== Mus musculus Cytochrome b-c1 complex subunit Rieske, mitochondrial (Uqcrfs1) (entries 1 to 270 of 541) ==

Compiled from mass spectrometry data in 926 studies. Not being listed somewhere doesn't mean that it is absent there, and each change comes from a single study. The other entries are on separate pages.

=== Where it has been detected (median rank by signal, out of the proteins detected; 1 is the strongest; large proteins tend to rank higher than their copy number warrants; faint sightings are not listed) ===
  adipose tissue [no. 93 of 6500 (1 study)]
  small intestine epithelium [no. 80 of 4200 (2 studies, 74 to 86)]
  kidney tubules [no. 98 of 6100 (2 studies, 98 to 99)]
  heart [no. 74 of 3300 (39 studies, middle half 53 to 100)]
  intestinal epithelial cells [no. 110 of 7300 (1 study)]
  colon absorptive progenitor cells [no. 54 of 1600 (1 study)]
  brown adipose tissue [no. 86 of 3800 (12 studies, middle half 68 to 110)]
  right ventricle [no. 97 of 4800 (4 studies, 43 to 150)]
  intestinal crypts [no. 88 of 3800 (2 studies, 45 to 130)]
  dentate gyrus [no. 92 of 3800 (2 studies, 63 to 120)]
  skeletal muscle fibers [no. 58 of 1500 (3 studies, 48 to 86)]
  colon enterocytes [no. 59 of 1500 (1 study)]
  colon secretory progenitor cells [no. 54 of 1100 (1 study)]
  extensor digitorum longus muscle [no. 96 of 3400 (2 studies, 95 to 96)]
  sperm [no. 120 of 4200 (3 studies, 93 to 260)]
  forebrain excitatory neurons [no. 120 of 4700 (1 study)]
  primary hepatocytes [no. 130 of 4900 (2 studies, 34 to 220)]
  colon crypt stem cells [no. 73 of 1600 (1 study)]
  left ventricle [no. 130 of 4700 (6 studies, 24 to 200)]
  gastric epithelial cells [no. 130 of 4400 (1 study)]
  heart left ventricle [no. 100 of 2500 (8 studies, middle half 84 to 170)]
  cardiomyocytes [no. 84 of 1600 (4 studies, 43 to 130)]
  heart infarct border zone [no. 120 of 2900 (1 study)]
  soleus muscle [no. 120 of 2700 (9 studies, middle half 100 to 140)]
  colon tuft cells [no. 67 of 830 (1 study)]
  diaphragm [no. 190 of 6100 (1 study)]
  left atrium [no. 180 of 5300 (2 studies, 110 to 240)]
  proximal colon [no. 190 of 5900 (1 study)]
  hepatoma cells [no. 240 of 8600 (1 study)]
  quadriceps muscle [no. 140 of 3100 (3 studies, 130 to 160)]
  tibialis anterior muscle [no. 120 of 1900 (4 studies, 100 to 130)]
  right atrium [no. 200 of 5500 (2 studies, 150 to 240)]
  kidney [no. 180 of 4600 (29 studies, middle half 150 to 230)]
  gastrocnemius muscle [no. 130 of 2300 (8 studies, middle half 120 to 160)]
  Purkinje cells [no. 140 of 2600 (1 study)]
  distal colon [no. 220 of 6000 (1 study)]
  triceps brachii muscle [no. 130 of 2000 (1 study)]
  small intestine [no. 240 of 6000 (2 studies, 190 to 280)]
  olfactory bulb [no. 180 of 3200 (2 studies, 140 to 220)]
  skeletal muscle [no. 170 of 3000 (18 studies, middle half 140 to 210)]
  hepatocytes [no. 200 of 3900 (5 studies, 26 to 500)]
  cerebellum [no. 180 of 3400 (11 studies, middle half 150 to 320)]
  stomach [no. 280 of 7700 (3 studies, 140 to 350)]
  hypothalamus [no. 210 of 3900 (9 studies, middle half 150 to 260)]
  colon epithelium (Mus musculus with Citrobacter rodentium) [no. 260 of 6300 (1 study)]
  spinal cord [no. 190 of 3300 (6 studies, 140 to 300)]
  ileum (Mus musculus with Schistosoma mansoni) [no. 110 of 1100 (1 study)]
  glomeruli [no. 340 of 9700 (1 study)]
  frontal cortex [no. 180 of 2800 (2 studies, 120 to 250)]
  intestine [no. 280 of 6000 (4 studies, 200 to 370)]
  striatum [no. 250 of 4600 (10 studies, middle half 180 to 350)]
  brain [no. 250 of 4400 (45 studies, middle half 180 to 420)]
  cardiac outflow tract [no. 300 of 6200 (1 study)]
  liver-recruited macrophages [no. 260 of 4600 (1 study)]
  mixed forebrain culture [no. 220 of 3300 (1 study)]
  ovary [no. 330 of 6900 (2 studies, 260 to 400)]
  motor cortex [no. 180 of 2100 (1 study)]
  thoracic aorta [no. 260 of 4400 (2 studies, 240 to 280)]
  cecum [no. 260 of 4200 (1 study)]
  cultured hippocampal neurons [no. 270 of 4400 (1 study)]
  hippocampus [no. 260 of 4000 (49 studies, middle half 190 to 340)]
  bone marrow inflammatory monocytes [no. 340 of 6700 (1 study)]
  intestinal smooth muscle [no. 130 of 960 (1 study)]
  corpus callosum [no. 310 of 5100 (2 studies, 240 to 380)]
  gonadal white adipocytes [no. 380 of 7600 (1 study)]
  subcutaneous white adipose tissue [no. 340 of 6100 (3 studies, 280 to 420)]
  brainstem [no. 250 of 3300 (1 study)]
  cecal submucosal edema [no. 200 of 2100 (1 study)]
  large intestine [no. 380 of 7300 (1 study)]
  prefrontal cortex [no. 340 of 5600 (4 studies, 220 to 500)]
  ventral tegmental area [no. 260 of 3200 (1 study)]
  glomerulus [no. 300 of 4200 (5 studies, 11 to 580)]
  jejunum [no. 320 of 4500 (4 studies, 110 to 1400)]
  primary neurons [no. 340 of 5000 (2 studies, 270 to 410)]
  gonadal adipose tissue [no. 390 of 6400 (1 study)]
  late 2-cell embryo [no. 360 of 5200 (2 studies, 300 to 420)]
  round spermatids [no. 390 of 6100 (2 studies, 350 to 430)]
  submandibular gland [no. 310 of 3900 (1 study)]
  liver [no. 330 of 4400 (98 studies, middle half 230 to 540)]
  pelvis [no. 400 of 6100 (1 study)]
  flexor digitorum brevis muscle [no. 210 of 1700 (1 study)]
  embryonic cerebral cortex [no. 410 of 6200 (2 studies, 240 to 570)]
  forearm bone [no. 410 of 6400 (1 study)]
  rectus femoris muscle [no. 270 of 2700 (1 study)]
  muscle [no. 310 of 3500 (3 studies, 160 to 330)]
  cerebral cortex [no. 350 of 4400 (16 studies, middle half 260 to 740)]
  circle of Willis [no. 340 of 4000 (1 study)]
  intestinal villus [no. 170 of 1000 (1 study)]
  hippocampal CA pyramidal cell layer [no. 330 of 3800 (1 study)]
  thalamus [no. 390 of 5200 (2 studies, 230 to 550)]
  late 1-cell embryo [no. 400 of 5200 (2 studies, 310 to 490)]
  subcutaneous adipose tissue [no. 440 of 6200 (2 studies, 400 to 460)]
  medial prefrontal cortex [no. 270 of 2400 (1 study)]
  ileum [no. 220 of 1600 (3 studies, 120 to 360)]
  femur [no. 450 of 6200 (1 study)]
  hematopoietic progenitor cells [no. 460 of 6600 (1 study)]
  epididymal white adipose tissue [no. 400 of 4800 (5 studies, 300 to 720)]
  pancreatic epithelial cells [no. 440 of 5400 (1 study)]
  type II pneumocytes [no. 240 of 1600 (1 study)]
  C2C12 myotubes [no. 360 of 3700 (4 studies, 180 to 570)]
  dorsal root ganglion [no. 540 of 7900 (3 studies, 470 to 2000)]
  brain endothelial cells [no. 340 of 3100 (7 studies, 160 to 400)]
  colon [no. 360 of 3400 (11 studies, middle half 280 to 600)]
  splenic red pulp macrophages [no. 490 of 6400 (1 study)]
  nucleus accumbens [no. 250 of 1700 (4 studies, 230 to 1900)]
  intestinal organoids [no. 420 of 4600 (3 studies, 280 to 700)]
  cortico-hippocampal neurons [no. 380 of 3800 (1 study)]
  cortical neurons (Mus musculus with West Nile virus) [no. 440 of 4800 (1 study)]
  neural retina [no. 500 of 6200 (2 studies, 350 to 650)]
  Neuro-2a cells [no. 460 of 5200 (4 studies, 260 to 940)]
  hippocampal graft (Homo sapiens with Mus musculus) [no. 560 of 7600 (1 study)]
  visceral adipose tissue [no. 520 of 6300 (2 studies, 510 to 520)]
  cortical neurons [no. 460 of 4900 (9 studies, middle half 380 to 840)]
  pancreatic beta cells [no. 340 of 2700 (2 studies, 180 to 500)]
  calvaria [no. 440 of 4600 (1 study)]
  ventral mesencephalon [no. 250 of 1500 (1 study)]
  medial forebrain bundle [no. 260 of 1500 (1 study)]
  forebrain [no. 460 of 4700 (2 studies, 450 to 470)]
  kidney glomerulus [no. 630 of 8800 (1 study)]
  MEF cells [no. 480 of 5100 (1 study)]
  blood progenitor cells [no. 620 of 8300 (1 study)]
  spinal cord macrophages [no. 640 of 8400 (1 study)]
  kidney cortex [no. 290 of 1700 (2 studies, 210 to 370)]
  sublingual gland [no. 440 of 3900 (1 study)]
  dentate gyrus granule cell layer [no. 440 of 3700 (1 study)]
  retina [no. 400 of 3000 (16 studies, middle half 300 to 500)]
  caudate putamen [no. 280 of 1500 (1 study)]
  Paneth cells [no. 490 of 4600 (1 study)]
  cortical cultures [no. 370 of 2700 (2 studies, 160 to 590)]
  intestinal crypt (Paneth cell-enriched) [no. 230 of 1000 (1 study)]
  mast cells [no. 600 of 6600 (1 study)]
  cortical GFP-negative cells [no. 460 of 3900 (2 studies, 280 to 650)]
  embryonic heart ventricle [no. 170 of 500 (1 study)]
  Paneth cells (Mus musculus with Salmonella enterica) [no. 520 of 4600 (1 study)]
  neuroblastoma tumor [no. 700 of 8200 (2 studies, 380 to 1000)]
  cortex [no. 390 of 2500 (5 studies, 110 to 470)]
  primary myoblasts [no. 550 of 5000 (2 studies, 310 to 800)]
  astrocytes [no. 650 of 6800 (2 studies, 200 to 1100)]
  aorta [no. 410 of 2800 (6 studies, 220 to 690)]
  heart endothelial cells [no. 230 of 820 (1 study)]
  superior mesenteric artery [no. 400 of 2400 (1 study)]
  pancreas [no. 560 of 4800 (4 studies, 500 to 880)]
  sciatic nerve [no. 660 of 6400 (5 studies, 630 to 840)]
  spleen [no. 670 of 6600 (11 studies, middle half 510 to 930)]
  marginal zone B cells [no. 580 of 4900 (1 study)]
  blood myeloid cells [no. 640 of 6000 (1 study)]
  splenic marginal zone B cells [no. 580 of 4900 (1 study)]
  colon epithelial cells [no. 570 of 4700 (5 studies, 120 to 1200)]
  peritoneal macrophages [no. 690 of 6800 (1 study)]
  MIN6 cells [no. 640 of 5600 (2 studies, 520 to 760)]
  MII oocytes [no. 610 of 5200 (3 studies, 300 to 1200)]
  aortic root [no. 430 of 2400 (1 study)]
  testis [no. 600 of 4800 (10 studies, middle half 330 to 780)]
  lung [no. 620 of 5000 (21 studies, middle half 550 to 1000)]
  mesangial cells [no. 520 of 3500 (1 study)]
  blastocyst [no. 580 of 4300 (4 studies, 320 to 1000)]
  intestinal juice [no. 170 of 360 (1 study)]
  inhibitory forebrain neurons [no. 550 of 3800 (1 study)]
  kidney (Mus musculus with Mouse kidney parvovirus) [no. 410 of 2100 (1 study)]
  pancreatic cancer cells [no. 760 of 7100 (1 study)]
  CD4+ T cells [no. 710 of 6100 (9 studies, middle half 590 to 920)]
  bone marrow [no. 610 of 4400 (4 studies, 230 to 740)]
  pancreatic islets [no. 700 of 5700 (6 studies, 430 to 940)]
  spleen B cells [no. 720 of 5900 (2 studies, 620 to 800)]
  hematopoietic stem cells [no. 660 of 5100 (2 studies, 380 to 950)]
  hippocampal neurons [no. 800 of 7300 (2 studies, 540 to 1100)]
  naive CD8+ T cells [no. 660 of 4700 (2 studies, 630 to 690)]
  BV-2 cells [no. 740 of 6000 (5 studies, 640 to 1100)]
  Y1 cells [no. 560 of 3400 (1 study)]
  muscle-tendon junction [no. 570 of 3400 (1 study)]
  gonadal white adipose tissue [no. 320 of 1000 (1 study)]
  skin [no. 500 of 2600 (3 studies, 390 to 960)]
  leukemia stem cells [no. 770 of 6100 (2 studies, 400 to 1100)]
  γδT17 cells [no. 780 of 6100 (1 study)]
  RAW264.7 cells [no. 700 of 4900 (5 studies, 460 to 1100)]
  trachea [no. 360 of 1300 (1 study)]
  thymus [no. 890 of 7800 (3 studies, 450 to 1400)]
  prostate [no. 560 of 3100 (2 studies, 410 to 710)]
  spermatocytes [no. 840 of 7000 (1 study)]
  lineage-negative bone marrow cells [no. 640 of 4000 (1 study)]
  kidney medullary cells [no. 660 of 4200 (1 study)]
  C2C12 cells [no. 800 of 6100 (2 studies, 680 to 920)]
  neural stem cells [no. 620 of 3600 (4 studies, 250 to 1600)]
  tendon [no. 570 of 3000 (2 studies, 160 to 980)]
  MutuDC cells [no. 840 of 6400 (1 study)]
  paw skin [no. 890 of 6900 (2 studies, 850 to 930)]
  tenocytes [no. 840 of 6200 (1 study)]
  Renca cells [no. 330 of 920 (1 study)]
  B16-F10 cells [no. 930 of 7400 (1 study)]
  cortical cultures (Mus musculus with Human alphaherpesvirus 1) [no. 700 of 4100 (1 study)]
  back skin [no. 660 of 3600 (1 study)]
  bone marrow-derived dendritic cells (Mus musculus with Murine coronavirus) [no. 550 of 2600 (1 study)]
  T cells [no. 780 of 5100 (4 studies, 220 to 1500)]
  KP-1 cells [no. 660 of 3600 (1 study)]
  oocytes [no. 660 of 3600 (4 studies, 340 to 880)]
  fibroblasts [no. 890 of 6400 (2 studies, 600 to 1200)]
  naive CD4+ T cells [no. 660 of 3500 (4 studies, 520 to 1900)]
  cancer-associated fibroblasts [no. 830 of 5500 (1 study)]
  microglia [no. 840 of 5600 (10 studies, middle half 470 to 1000)]
  bone marrow-derived dendritic cells [no. 610 of 2900 (2 studies, 600 to 610)]
  IMG microglial cells [no. 1000 of 7700 (2 studies, 440 to 1600)]
  AML cells [no. 860 of 5600 (1 study)]
  glomerular endothelial cells [no. 730 of 4000 (1 study)]
  muscle stem cells [no. 900 of 5900 (2 studies, 360 to 1400)]
  Hoxb8-derived macrophages [no. 860 of 5100 (2 studies, 430 to 1300)]
  liver sinusoidal endothelial cells [no. 980 of 6500 (1 study)]
  reprogrammed hepatocytes [no. 750 of 3800 (1 study)]
  LM3 cells [no. 930 of 5800 (1 study)]
  EpH4 cells [no. 520 of 1800 (1 study)]
  embryo [no. 920 of 5400 (2 studies, 690 to 1100)]
  cerebral microvessels [no. 600 of 2300 (1 study)]
  CD8+ T cells [no. 1000 of 6500 (15 studies, middle half 640 to 1300)]
  alveolar macrophages [no. 800 of 4000 (1 study)]
  granulosa cells [no. 730 of 3200 (1 study)]
  morula [no. 740 of 3300 (3 studies, 300 to 800)]
  natural killer cells [no. 870 of 4600 (2 studies, 840 to 910)]
  somites [no. 1100 of 7500 (1 study)]
  lung fibroblasts [no. 1100 of 7100 (1 study)]
  J774A.1 cells [no. 1000 of 5900 (1 study)]
  suprachiasmatic nucleus [no. 510 of 1500 (1 study)]
  anterior presomitic mesoderm [no. 1100 of 7500 (1 study)]
  abscess interface (Mus musculus with Staphylococcus aureus) [no. 620 of 2200 (1 study)]
  small cell lung cancer cells [no. 1000 of 5700 (1 study)]
  Hepa 1-6 cells [no. 1000 of 6100 (2 studies, 770 to 1300)]
  B cells [no. 1000 of 6000 (3 studies, 850 to 2300)]
  colon (Mus musculus with Citrobacter rodentium) [no. 930 of 4700 (1 study)]
  osteoclasts [no. 800 of 3400 (1 study)]
  Th17 cells [no. 920 of 4600 (2 studies, 760 to 1100)]
  macrophages [no. 1000 of 5500 (2 studies, 620 to 1400)]
  posterior presomitic mesoderm [no. 1200 of 7400 (1 study)]
  lung adenocarcinoma cells [no. 1000 of 5500 (1 study)]
  forepaw [no. 810 of 3500 (1 study)]
  KPK cells [no. 830 of 3700 (1 study)]
  cone photoreceptors [no. 470 of 1100 (1 study)]
  GT1-7 cells [no. 860 of 3700 (1 study)]
  NCU10K cells [no. 850 of 3600 (1 study)]
  LSK hematopoietic stem and progenitor cells [no. 560 of 1500 (1 study)]
  splenic CD4+ T cells [no. 590 of 1700 (1 study)]
  colonic mucus [no. 560 of 1500 (1 study)]
  dorsal root ganglion macrophages [no. 620 of 1900 (1 study)]
  cultured microglia [no. 1200 of 7000 (1 study)]
  Pfa1 cells [no. 940 of 4100 (1 study)]
  immortalized bone marrow-derived macrophages [no. 990 of 4400 (5 studies, 560 to 2500)]
  embryonic stem cells [no. 1100 of 4900 (24 studies, middle half 850 to 1300)]
  preosteoclasts [no. 1100 of 5600 (1 study)]
  bone marrow pro/pre-B cells [no. 980 of 4200 (1 study)]
  fetal liver HSPCs [no. 940 of 3800 (1 study)]
  blood basophils [no. 930 of 3700 (1 study)]
  spinal cord neural stem cells [no. 1100 of 5400 (1 study)]
  3T3-L1 adipocytes [no. 850 of 3000 (1 study)]
  CGR8 cells [no. 1200 of 6000 (1 study)]
  iKras PDAC cells [no. 1100 of 5100 (1 study)]
  mIMCD-3 cells [no. 1100 of 5100 (2 studies, 910 to 1300)]
  embryonic fibroblasts [no. 1100 of 4800 (26 studies, middle half 730 to 1400)]
  pluripotent stem cells [no. 1300 of 7000 (1 study)]
  Ba/F3 cells [no. 1100 of 4900 (3 studies, 890 to 1100)]
  bone marrow-derived macrophages [no. 950 of 3600 (11 studies, middle half 720 to 1400)]
  RAW264.7 cells (Mus musculus with Streptococcus suis) [no. 860 of 2800 (1 study)]
  cornea [no. 550 of 1100 (1 study)]
  AML12 cells [no. 1100 of 4100 (3 studies, 930 to 1500)]
  lung tumor [no. 1200 of 5000 (2 studies, 980 to 1400)]
  spinal cord stem cell cultures [no. 1200 of 4900 (1 study)]
  head [no. 1300 of 5800 (1 study)]
  germinal vesicle oocytes [no. 1000 of 3800 (2 studies, 820 to 1300)]
  alveolar type 2 cells [no. 1000 of 3700 (1 study)]
  small mesenteric artery [no. 560 of 1100 (1 study)]
  retinal progenitor cells [no. 1200 of 4700 (1 study)]
  spleen T cells [no. 1000 of 3300 (1 study)]
  bEnd.3 cells [no. 1300 of 5300 (2 studies, 1100 to 1400)]
  lymph node T cells [no. 1400 of 7000 (1 study)]